Bos taurus NECTIN2 Nectin cell adhesion molecule 2 [A0A3Q1LYA1]

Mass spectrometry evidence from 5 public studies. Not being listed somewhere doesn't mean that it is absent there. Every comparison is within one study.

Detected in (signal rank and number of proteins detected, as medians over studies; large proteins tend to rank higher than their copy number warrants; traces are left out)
kidney | #2200 of 5200 (1 study)
myoblasts | #2200 of 4800 (1 study)
granulosa cells | #2200 of 4100 (1 study)
MDBK cells (Bos taurus with Caprine alphaherpesvirus 1) | #2100 of 3100 (1 study)
MDBK cells | #2100 of 3100 (1 study)
arcuate nucleus | #2600 of 4300 (1 study)

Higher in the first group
primary bovine myoblast lines derived from skeletal muscle and expanded in culture; conventional differentiation medium vs undifferentiated myoblasts in myoblast medium: 1.6× (n=2)